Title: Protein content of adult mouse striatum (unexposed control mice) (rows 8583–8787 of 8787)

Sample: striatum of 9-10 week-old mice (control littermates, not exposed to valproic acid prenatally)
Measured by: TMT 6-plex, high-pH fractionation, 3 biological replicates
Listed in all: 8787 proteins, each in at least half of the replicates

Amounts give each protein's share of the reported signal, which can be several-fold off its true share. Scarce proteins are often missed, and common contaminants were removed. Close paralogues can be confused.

Prmt2 (Protein arginine N-methyltransferase 2) [Q9R144]; 2.4 ppm
Arhgap18 (Rho GTPase-activating protein 18) [Q8K0Q5]; 2.4 ppm
Zfpm1 (Zinc finger protein ZFPM1) [O35615]; 2.4 ppm
Chek1 (Serine/threonine-protein kinase Chk1) [O35280]; 2.4 ppm
Trim62 (E3 ubiquitin-protein ligase TRIM62) [Q80V85]; 2.4 ppm
Arx (Homeobox protein ARX) [O35085]; 2.4 ppm
Hhip (Hedgehog-interacting protein) [Q7TN16]; 2.4 ppm
Foxp2 (Forkhead box protein P2) [P58463]; 2.4 ppm
Cdk4 (Cyclin-dependent kinase 4) [P30285]; 2.4 ppm
Trpc7 (Short transient receptor potential channel 7) [Q9WVC5]; 2.4 ppm
Tcf12 (Transcription factor 12) [Q61286]; 2.4 ppm
Selenos (Selenoprotein S) [Q9BCZ4]; 2.3 ppm
Thbd (Thrombomodulin) [P15306]; 2.3 ppm
Lrp8 (Low-density lipoprotein receptor-related protein 8) [Q924X6]; 2.3 ppm
Klf12 (Krueppel-like factor 12) [O35738]; 2.3 ppm
Hhipl2 (HHIP-like protein 2) [Q9D2G9]; 2.3 ppm
Crhbp (Corticotropin-releasing factor-binding protein) [Q60571]; 2.3 ppm
Znf219 (Zinc finger protein 219) [Q6IQX8]; 2.3 ppm
Fgb (Fibrinogen beta chain) [Q8K0E8]; 2.3 ppm
Ipmk (Inositol polyphosphate multikinase) [Q7TT16]; 2.3 ppm
Spata7 (Spermatogenesis-associated protein 7 homolog) [Q80VP2]; 2.3 ppm
Rnf180 (E3 ubiquitin-protein ligase RNF180) [Q3U827]; 2.3 ppm
Actn3 (Alpha-actinin-3) [O88990]; 2.3 ppm
Celsr1 (Cadherin EGF LAG seven-pass G-type receptor 1) [O35161]; 2.3 ppm
Pnma2 (Paraneoplastic antigen Ma2 homolog) [Q8BHK0]; 2.2 ppm
Shq1 (Protein SHQ1 homolog) [Q7TMX5]; 2.2 ppm
Crh (Corticoliberin) [Q8CIT0]; 2.2 ppm
Mitd1 (MIT domain-containing protein 1) [Q8VDV8]; 2.2 ppm
Slc7a6 (Y+L amino acid transporter 2) [Q8BGK6]; 2.2 ppm
Abca6 (ATP-binding cassette sub-family A member 6) [Q8K441]; 2.2 ppm
Zc3h10 (Zinc finger CCCH domain-containing protein 10) [Q8R205]; 2.2 ppm
Dus1l (tRNA-dihydrouridine(16/17) synthase [NAD(P)(+)]-like) [Q8C2P3]; 2.2 ppm
Nat2 (Arylamine N-acetyltransferase 2) [P50295]; 2.2 ppm
Clic5 (Chloride intracellular channel protein 5) [Q8BXK9]; 2.2 ppm
Mterf4 (Transcription termination factor 4, mitochondrial) [Q8BVN4]; 2.2 ppm
Mitf (Microphthalmia-associated transcription factor) [Q08874]; 2.2 ppm
Slc12a7 (Solute carrier family 12 member 7) [Q9WVL3]; 2.2 ppm
B3galnt1 (UDP-GalNAc:beta-1,3-N-acetylgalactosaminyltransferase 1) [Q920V1]; 2.2 ppm
Mks1 (Tectonic-like complex member MKS1) [Q5SW45]; 2.1 ppm
Gpatch4 (G patch domain-containing protein 4) [Q3TFK5]; 2.1 ppm
Dennd2a (DENN domain-containing protein 2A) [Q8C4S8]; 2.1 ppm
Junb (Transcription factor JunB) [P09450]; 2.1 ppm
Manea (Glycoprotein endo-alpha-1,2-mannosidase) [Q6NXH2]; 2.1 ppm
Card10 (Caspase recruitment domain-containing protein 10) [P58660]; 2.1 ppm
Fcf1 (rRNA-processing protein FCF1 homolog) [Q9CTH6]; 2.1 ppm
Atf6 (Cyclic AMP-dependent transcription factor ATF-6 alpha) [F6VAN0]; 2.1 ppm
Dennd3 (DENN domain-containing protein 3) [A2RT67]; 2.1 ppm
Mup11 (Major urinary protein 11) [P04938]; 2.1 ppm
Ypel2 (Protein yippee-like 2) [Q65Z95]; 2 ppm
Skp2 (S-phase kinase-associated protein 2) [Q9Z0Z3]; 2 ppm
Zmiz1 (Zinc finger MIZ domain-containing protein 1) [Q6P1E1]; 1.9 ppm
Rcc1l (RCC1-like G exchanging factor-like protein) [Q9CYF5]; 1.9 ppm
Nudt13 (NAD(P)H pyrophosphatase NUDT13, mitochondrial) [Q8JZU0]; 1.9 ppm
Noc4l (Nucleolar complex protein 4 homolog) [Q8BHY2]; 1.9 ppm
Ccdc9b (Coiled-coil domain-containing protein 9B) [A3KGF9]; 1.9 ppm
Nol4l (Nucleolar protein 4-like) [Q6DIB4]; 1.9 ppm
Gstt2 (Glutathione S-transferase theta-2) [Q61133]; 1.9 ppm
Tspan33 (Tetraspanin-33) [Q8R3S2]; 1.9 ppm
Il16 (Pro-interleukin-16) [O54824]; 1.8 ppm
Znf639 (Zinc finger protein 639) [Q99KZ6]; 1.8 ppm
Unc13b (Protein unc-13 homolog B) [Q9Z1N9]; 1.8 ppm
Ppp1r14b (Protein phosphatase 1 regulatory subunit 14B) [Q62084]; 1.8 ppm
Moap1 (Modulator of apoptosis 1) [Q9ERH6]; 1.8 ppm
Wdr55 (WD repeat-containing protein 55) [Q9CX97]; 1.8 ppm
Slc13a3 (Na(+)/dicarboxylate cotransporter 3) [Q91Y63]; 1.8 ppm
Tspan3 (Tetraspanin-3) [Q9QY33]; 1.8 ppm
Usf2 (Upstream stimulatory factor 2) [Q64705]; 1.8 ppm
Tmem115 (Transmembrane protein 115) [Q9WUH1]; 1.8 ppm
Ccnd2 (G1/S-specific cyclin-D2) [P30280]; 1.8 ppm
Rex1bd (Required for excision 1-B domain-containing protein) [Q9CYZ6]; 1.8 ppm
Gpx3 (Glutathione peroxidase 3) [P46412]; 1.8 ppm
Nedd9 (Enhancer of filamentation 1) [O35177]; 1.8 ppm
Ilrun (Protein ILRUN) [Q3TT38]; 1.8 ppm
Jmjd4 (2-oxoglutarate and iron-dependent oxygenase JMJD4) [Q8BFT6]; 1.8 ppm
Dcn (Decorin) [P28654]; 1.8 ppm
Snip1 (Smad nuclear-interacting protein 1) [Q8BIZ6]; 1.8 ppm
Tafa2 (Chemokine-like protein TAFA-2) [Q7TPG7]; 1.7 ppm
Tcea2 (Transcription elongation factor A protein 2) [Q9QVN7]; 1.7 ppm
Thada (tRNA (32-2'-O)-methyltransferase regulator THADA) [A8C756]; 1.7 ppm
Znf654 (Zinc finger protein 654) [Q9DAU9]; 1.7 ppm
Rimkla (N-acetylaspartylglutamate synthase A) [Q6PFX8]; 1.7 ppm
Tefm (Transcription elongation factor, mitochondrial) [Q5SSK3]; 1.7 ppm
Cldn12 (Claudin-12) [Q9ET43]; 1.7 ppm
Sox2 (Transcription factor SOX-2) [P48432]; 1.7 ppm
Recql5 (ATP-dependent DNA helicase Q5) [Q8VID5]; 1.6 ppm
Peli1 (E3 ubiquitin-protein ligase pellino homolog 1) [Q8C669]; 1.6 ppm
Ostm1 (Osteopetrosis-associated transmembrane protein 1) [Q8BGT0]; 1.6 ppm
Eapp (E2F-associated phosphoprotein) [Q5BU09]; 1.6 ppm
Rab11a (Ras-related protein Rab-11A) [P62492]; 1.6 ppm
Pde3b (cGMP-inhibited 3',5'-cyclic phosphodiesterase 3B) [Q61409]; 1.6 ppm
Vwc2 (Brorin) [Q8C8N3]; 1.6 ppm
Hmces (Abasic site processing protein HMCES) [Q8R1M0]; 1.6 ppm
Mafk (Transcription factor MafK) [Q61827]; 1.6 ppm
Cry1 (Cryptochrome-1) [P97784]; 1.6 ppm
Znf354c (Zinc finger protein 354C) [Q571J5]; 1.6 ppm
Dpf3 (Zinc finger protein DPF3) [P58269]; 1.6 ppm
Ggact (Gamma-glutamylaminecyclotransferase) [Q923B0]; 1.6 ppm
Slc2a6 (Solute carrier family 2, facilitated glucose transporter member 6) [Q3UDF0]; 1.5 ppm
Amotl2 (Angiomotin-like protein 2) [Q8K371]; 1.5 ppm
Pcdhb8 (Protocadherin beta-8) [Q91XZ2]; 1.5 ppm
Bcl7b (B-cell CLL/lymphoma 7 protein family member B) [Q921K9]; 1.5 ppm
Prickle3 (Prickle planar cell polarity protein 3) [Q80VL3]; 1.5 ppm
Rab3il1 (Guanine nucleotide exchange factor for Rab-3A) [Q8VDV3]; 1.5 ppm
Pwwp2b (PWWP domain-containing protein 2B) [E9Q9M8]; 1.5 ppm
Q9D8L0 (Uncharacterized protein C11orf52 homolog); 1.5 ppm
Thap11 (THAP domain-containing protein 11) [Q9JJD0]; 1.5 ppm
Kat6a (Histone acetyltransferase KAT6A) [Q8BZ21]; 1.5 ppm
Cct6b (T-complex protein 1 subunit zeta-2) [Q61390]; 1.5 ppm
Cntnap5c (Contactin-associated protein like 5-3) [Q0V8T7]; 1.5 ppm
Aldh1a2 (Retinal dehydrogenase 2) [Q62148]; 1.4 ppm
Myo1f (Unconventional myosin-If) [P70248]; 1.4 ppm
Cd248 (Endosialin) [Q91V98]; 1.4 ppm
Pex12 (Peroxisome assembly protein 12) [Q8VC48]; 1.4 ppm
Kmt2c (Histone-lysine N-methyltransferase 2C) [Q8BRH4]; 1.4 ppm
Itgad (Integrin alpha-D) [Q3V0T4]; 1.4 ppm
Ap5b1 (AP-5 complex subunit beta-1) [Q3TAP4]; 1.4 ppm
Rnft2 (RING finger and transmembrane domain-containing protein 2) [Q3UF64]; 1.4 ppm
Lypd6b (Ly6/PLAUR domain-containing protein 6B) [Q9D7F2]; 1.4 ppm
Whamm (WASP homolog-associated protein with actin, membranes and microtubules) [Q571B6]; 1.4 ppm
Tradd (Tumor necrosis factor receptor type 1-associated DEATH domain protein) [Q3U0V2]; 1.4 ppm
Fgf14 (Fibroblast growth factor 14) [P70379]; 1.4 ppm
Znf768 (Zinc finger protein 768) [Q8R0T2]; 1.3 ppm
Dgka (Diacylglycerol kinase alpha) [O88673]; 1.3 ppm
Rxrg (Retinoic acid receptor RXR-gamma) [P28705]; 1.3 ppm
Csrnp3 (Cysteine/serine-rich nuclear protein 3) [P59055]; 1.3 ppm
Rab3d (Ras-related protein Rab-3D) [P35276]; 1.3 ppm
Hps5 (BLOC-2 complex member HPS5) [P59438]; 1.3 ppm
Ptgis (Prostacyclin synthase) [O35074]; 1.3 ppm
Atp13a4 (Probable cation-transporting ATPase 13A4) [Q5XF90]; 1.2 ppm
Casp6 (Caspase-6) [O08738]; 1.2 ppm
Shc1 (SHC-transforming protein 1) [P98083]; 1.2 ppm
Slc19a2 (Thiamine transporter 1) [Q9EQN9]; 1.2 ppm
Gstm6 (Glutathione S-transferase Mu 6) [O35660]; 1.2 ppm
Q8BZJ8 (Uncharacterized protein C8orf34 homolog); 1.2 ppm
Smad5 (Mothers against decapentaplegic homolog 5) [P97454]; 1.2 ppm
Dlx6 (Homeobox protein DLX-6) [P70397]; 1.2 ppm
Ogg1 (N-glycosylase/DNA lyase) [O08760]; 1.2 ppm
Tubb1 (Tubulin beta-1 chain) [A2AQ07]; 1.2 ppm
Mgme1 (Mitochondrial genome maintenance exonuclease 1) [Q9CXC3]; 1.2 ppm
Atp8b1 (Phospholipid-transporting ATPase IC) [Q148W0]; 1.2 ppm
Tbp (TATA-box-binding protein) [P29037]; 1.1 ppm
Fcgr2 (Low affinity immunoglobulin gamma Fc region receptor II) [P08101]; 1.1 ppm
Gstcd (Glutathione S-transferase C-terminal domain-containing protein) [Q5RL51]; 1.1 ppm
Zmat3 (Zinc finger matrin-type protein 3) [O54836]; 1.1 ppm
Atp4a (Potassium-transporting ATPase alpha chain 1) [Q64436]; 1.1 ppm
Usb1 (U6 snRNA phosphodiesterase 1) [Q91W78]; 1.1 ppm
Gsta1 (Glutathione S-transferase A1) [P13745]; 1.1 ppm
Znf319 (Zinc finger protein 319) [Q9ERR8]; 1.1 ppm
Telo2 (Telomere length regulation protein TEL2 homolog) [Q9DC40]; 1.1 ppm
Casp7 (Caspase-7) [P97864]; 1 ppm
Ano1 (Anoctamin-1) [Q8BHY3]; 1 ppm
Papolg (Poly(A) polymerase gamma) [Q6PCL9]; 0.98 ppm
Rlim (E3 ubiquitin-protein ligase RLIM) [Q9WTV7]; 0.98 ppm
Cep126 (Centrosomal protein of 126 kDa) [Q0VBV7]; 0.96 ppm
Klhl25 (Kelch-like protein 25) [Q8R2P1]; 0.93 ppm
Sbno2 (Protein strawberry notch homolog 2) [Q7TNB8]; 0.93 ppm
Ift46 (Intraflagellar transport protein 46 homolog) [Q9DB07]; 0.93 ppm
Epn3 (Epsin-3) [Q91W69]; 0.92 ppm
Zbtb24 (Zinc finger and BTB domain-containing protein 24) [Q80X44]; 0.91 ppm
Ccnc (Cyclin-C) [Q62447]; 0.91 ppm
Mctp2 (Multiple C2 and transmembrane domain-containing protein 2) [Q5RJH2]; 0.88 ppm
Usp16 (Ubiquitin carboxyl-terminal hydrolase 16) [Q99LG0]; 0.88 ppm
Klhl18 (Kelch-like protein 18) [E9Q4F2]; 0.86 ppm
Slc4a11 (Solute carrier family 4 member 11) [A2AJN7]; 0.84 ppm
Nfkb2 (Nuclear factor NF-kappa-B p100 subunit) [Q9WTK5]; 0.83 ppm
Aldob (Fructose-bisphosphate aldolase B) [Q91Y97]; 0.81 ppm
Znf76 (Zinc finger protein 76) [Q8BMU0]; 0.81 ppm
Plk4 (Serine/threonine-protein kinase PLK4) [Q64702]; 0.81 ppm
Mpped1 (Metallophosphoesterase domain-containing protein 1) [Q91ZG2]; 0.8 ppm
Kcnk1 (Potassium channel subfamily K member 1) [O08581]; 0.79 ppm
Tnrc18 (Trinucleotide repeat-containing gene 18 protein) [Q80WC3]; 0.79 ppm
Tuba1c (Tubulin alpha-1C chain) [P68373]; 0.78 ppm
Cyth4 (Cytohesin-4) [Q80YW0]; 0.78 ppm
Kcnn2 (Small conductance calcium-activated potassium channel protein 2) [P58390]; 0.77 ppm
Glp1r (Glucagon-like peptide 1 receptor) [O35659]; 0.77 ppm
Snx8 (Sorting nexin-8) [Q8CFD4]; 0.76 ppm
Scd2 (Stearoyl-CoA desaturase 2) [P13011]; 0.72 ppm
St6gal2 (Beta-galactoside alpha-2,6-sialyltransferase 2) [Q76K27]; 0.7 ppm
Cdk5rap2 (CDK5 regulatory subunit-associated protein 2) [Q8K389]; 0.69 ppm
Naalad2 (N-acetylated-alpha-linked acidic dipeptidase 2) [Q9CZR2]; 0.69 ppm
Cyp27a1 (Sterol 26-hydroxylase, mitochondrial) [Q9DBG1]; 0.66 ppm
Taf4b (Transcription initiation factor TFIID subunit 4B) [G5E8Z2]; 0.65 ppm
Cdk6 (Cyclin-dependent kinase 6) [Q64261]; 0.63 ppm
Lto1 (Protein LTO1 homolog) [Q8CH62]; 0.63 ppm
Ash1l (Histone-lysine N-methyltransferase ASH1L) [Q99MY8]; 0.58 ppm
Med13 (Mediator of RNA polymerase II transcription subunit 13) [Q5SWW4]; 0.58 ppm
Lmbr1 (Limb region 1 protein) [Q9JIT0]; 0.57 ppm
Srebf1 (Sterol regulatory element-binding protein 1) [Q9WTN3]; 0.55 ppm
Hck (Tyrosine-protein kinase HCK) [P08103]; 0.55 ppm
Nfatc1 (Nuclear factor of activated T-cells, cytoplasmic 1) [O88942]; 0.54 ppm
Cep85 (Centrosomal protein of 85 kDa) [Q8BMK0]; 0.53 ppm
Zscan20 (Zinc finger and SCAN domain-containing protein 20) [B2KFW1]; 0.52 ppm
Ccnq (Cyclin-Q) [Q8QZR8]; 0.44 ppm
Myh6 (Myosin-6) [Q02566]; 0.38 ppm
Cenpc (Centromere protein C) [P49452]; 0.35 ppm
Ccdc59 (Thyroid transcription factor 1-associated protein 26) [Q8R2N0]; 0.35 ppm
Atf7 (Cyclic AMP-dependent transcription factor ATF-7) [Q8R0S1]; 0.34 ppm
Abcb11 (Bile salt export pump) [Q9QY30]; 0.33 ppm
Atp6v1b1 (V-type proton ATPase subunit B, kidney isoform) [Q91YH6]; 0.3 ppm
Ddx56 (Probable ATP-dependent RNA helicase DDX56) [Q9D0R4]; 0.25 ppm
Epha3 (Ephrin type-A receptor 3) [P29319]; 0.24 ppm
Nfatc2 (Nuclear factor of activated T-cells, cytoplasmic 2) [Q60591]; 0.18 ppm
Pbx3 (Pre-B-cell leukemia transcription factor 3) [O35317]; 0.16 ppm
Dnah17 (Dynein axonemal heavy chain 17) [Q69Z23]; 0.15 ppm
Cpt1b (Carnitine O-palmitoyltransferase 1, muscle isoform) [Q924X2]; 0.12 ppm